# aspC, Aspartate aminotransferase, Pseudomonas putida

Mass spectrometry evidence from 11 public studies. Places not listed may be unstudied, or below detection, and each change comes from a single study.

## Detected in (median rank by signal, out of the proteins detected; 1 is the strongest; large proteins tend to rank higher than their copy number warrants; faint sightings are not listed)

- cultured cells; no. 1000 of 2000 (9 studies, middle half 780 to 1100)

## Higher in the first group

- 2-aminoethylphosphonate as sole phosphorus source vs low phosphate [membrane-enriched fraction of cultured Pseudomonas putida BIRD-1 ΔaepXVW mutant cells]: 4.8x (n=3)
- glucose with acetate vs glucose alone [Pseudomonas putida KT2440 wild-type strain cultures]: 2.5x (n=3)
- CRISPRi PP_0368+PP_0751+PP_4189 vs control strain [Pseudomonas putida KT2440 CRISPRi strains engineered for isoprenol production]: quantified only in 0368+0751+4189 (n=3)
- CRISPRi PP_0812+PP_0815+PP_4189 vs control strain [Pseudomonas putida KT2440 CRISPRi strains engineered for isoprenol production]: quantified only in 0812+0815+4189 (n=3)
- 0.5 uM PQQ vs DMSO, start-phase culture [Pseudomonas putida KT2440 cells]: 1.5x (n=4)
- 50 uM PQQ vs DMSO, start-phase culture [Pseudomonas putida KT2440 cells]: 1.8x (n=4)

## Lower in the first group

- isoprenol vs no isoprenol [Pseudomonas putida KT2440 strain HGL0496 cultured in M9 glucose medium]: 2.2x (n=3)
- isoprenol vs no isoprenol [Pseudomonas putida KT2440 strain HGL0500 cultured in M9 glucose medium]: 2.4x (n=3)
- isoprenol vs no isoprenol [Pseudomonas putida KT2440 strain HGL0638 cultured in M9 glucose medium]: quantified only in 0638 no isoprenol (n=3)
- isoprenol vs no isoprenol [Pseudomonas putida KT2440 strain HGL0640 cultured in M9 glucose medium]: 2.4x (n=3)
- acetate vs glucose as sole carbon source [rhamnolipid-producing Pseudomonas putida JAG1 (KT2440 derivative) cells grown in M9 mineral medium]: 2800x (n=5)